**Rattus norvegicus Ndufv3, NADH dehydrogenase [ubiquinone] flavoprotein 3, mitochondrial**

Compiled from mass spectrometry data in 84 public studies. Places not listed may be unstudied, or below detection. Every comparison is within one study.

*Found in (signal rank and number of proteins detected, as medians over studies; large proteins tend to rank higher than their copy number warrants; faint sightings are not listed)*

INS-1 cells; rank 400 of 5000 (1 study)
heart; rank 290 of 2100 (14 studies, middle half 160 to 540)
muscle; rank 240 of 1400 (1 study)
heart ventricle; rank 370 of 2100 (1 study)
left ventricle; rank 640 of 5400 (1 study)
kidney tubules; rank 730 of 5900 (1 study)
right ventricle; rank 540 of 3200 (2 studies, 300 to 780)
bone marrow mesenchymal stromal cells; rank 920 of 7300 (1 study)
heart left ventricle; rank 670 of 3300 (5 studies, 410 to 1000)
cultured neuronal cells; rank 1000 of 6300 (1 study)
kidney; rank 810 of 4000 (6 studies, 560 to 1600)
primary hepatocytes; rank 640 of 2200 (1 study)
medial amygdala; rank 960 of 4500 (1 study)
nucleus accumbens; rank 1100 of 5900 (2 studies)
submandibular gland; rank 1000 of 4700 (1 study)
INS-1E cells; rank 1600 of 10000 (1 study)
glomerulus; rank 1300 of 6200 (1 study)
atrial cardiomyocytes; rank 1100 of 4400 (1 study)
Sertoli cells; rank 1100 of 4400 (1 study)
right atrium; rank 1300 of 5700 (1 study)
brain; rank 1000 of 3300 (7 studies, 480 to 1800)
neurointermediate lobe of pituitary; rank 1500 of 7400 (2 studies, 1500 to 1600)
hippocampus; rank 1200 of 4400 (9 studies, middle half 850 to 1400)
medial prefrontal cortex; rank 1200 of 4500 (1 study)
left atrium; rank 1400 of 5600 (1 study)
liver; rank 1100 of 3300 (10 studies, middle half 890 to 1300)
skeletal muscle; rank 960 of 2600 (2 studies, 450 to 1500)
spinal dorsal horn; rank 820 of 1700 (1 study)
cardiomyocytes; rank 1200 of 3500 (4 studies, 900 to 1600)
neocortex; rank 1300 of 3300 (1 study)
oligodendrocyte precursor cells; rank 1400 of 3400 (1 study)
cortical neurons; rank 1700 of 4700 (1 study)
spinal cord; rank 1900 of 5500 (4 studies, 1300 to 2800)
prostate; rank 1600 of 3900 (1 study)
colon; rank 1100 of 1800 (1 study)
lung; rank 2300 of 7600 (2 studies, 2200 to 2400)
ovary; rank 1400 of 2400 (1 study)
frontal cortex; rank 2200 of 5800 (2 studies, 1700 to 2600)
trigeminal ganglion; rank 2000 of 4800 (1 study)
cerebellum molecular layer; rank 2100 of 5100 (1 study)
astrocytes; rank 1800 of 3700 (1 study)
cerebellar white matter; rank 2100 of 4900 (1 study)
cardiac fibroblasts; rank 1600 of 2800 (1 study)
testis; rank 2100 of 3000 (4 studies, 1200 to 3600)
thymus; rank 2400 of 3800 (1 study)
lateral septum; rank 2400 of 3800 (1 study)
spermatocytes; rank 2500 of 4300 (1 study)
PC12 cells; rank 2500 of 3900 (1 study)
cerebral cortex; rank 2600 of 3900 (1 study)
spermatids; rank 2900 of 4200 (1 study)

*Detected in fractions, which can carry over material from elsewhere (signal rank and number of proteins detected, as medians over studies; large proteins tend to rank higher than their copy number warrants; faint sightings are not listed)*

right ventricle, mitochondria; rank 170 of 2500 (1 study)
INS-1E cells, nucleus; rank 610 of 9300 (1 study)
liver, microsomes; rank 470 of 5400 (1 study)
L6 myoblasts, membranes; rank 700 of 6200 (1 study)
INS-1E cells, membranes; rank 980 of 9300 (1 study)
frontal cortex, synaptosomes; rank 1200 of 6700 (1 study)

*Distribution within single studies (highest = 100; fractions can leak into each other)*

heart 100, skeletal muscle 25, kidney 12, brain 9, down to spleen 1
kidney 100, skeletal muscle 48, lung 27, testis 13
fractions of INS-1E cells: nucleus 100, membranes 36, whole 20, cytoplasm 1

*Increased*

spontaneously hypertensive vs Wistar Kyoto rats, both 30 weeks old — frontal cortex of 30-week-old rats — 1.6× (n=4)
spontaneously hypertensive vs Wistar Kyoto rats, both 40 weeks old — frontal cortex of 40-week-old rats — 1.7× (n=4)

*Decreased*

3 days of differentiation vs undifferentiated myoblasts — membrane-enriched fraction of rat L6 myoblast cell line differentiated into myotubes — 1.9× (n=3)
7-day myotubes vs undifferentiated myoblasts — membrane-enriched fraction of rat L6 myoblast cell line differentiated into myotubes — 2.1× (n=3)
morphine (10 mg/kg daily, 10 days) vs saline control — liver microsomal fraction of adult male Wistar rats — 1.8× (n=3)

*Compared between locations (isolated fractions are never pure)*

brain vs liver — Rattus norvegicus — 1.9× higher (n=3)
defect callus with scaffold vs contralateral bone, diabetic rats, 21 days — femoral bone tissue of rats — 2.3× higher (n=4)
cytoplasm vs total lysate — Rattus norvegicus INS-1E cells — 20× lower (n=3)
nucleus vs total lysate — Rattus norvegicus INS-1E cells — 4.8× higher (n=3)
kidney vs lung — Rattus norvegicus — 9.3× higher (n=8, technical repeats)
kidney vs liver — Rattus norvegicus — 1.9× higher (n=3)
tubules vs glomeruli, after ex vivo perifusion — Rattus norvegicus — 2.9× higher (n=3)
left atrium vs left ventricle — heart tissue of rats — 3.1× lower (n=3)
lung vs kidney — Rattus norvegicus — 4× lower (n=4)
skeletal muscle vs liver, both fresh frozen — Rattus norvegicus — 6.1× higher (n=4)
skeletal muscle vs heart — Rattus norvegicus — 3.4× lower (n=8, technical repeats)
leg muscle vs kidney — Rattus norvegicus — 1.9× lower (n=4)
testis vs liver, both fresh frozen — Rattus norvegicus — 1.7× lower (n=4)
testis vs kidney — Rattus norvegicus — 7.2× lower (n=4)
testis vs liver — Rattus norvegicus — 1.7× lower (n=3)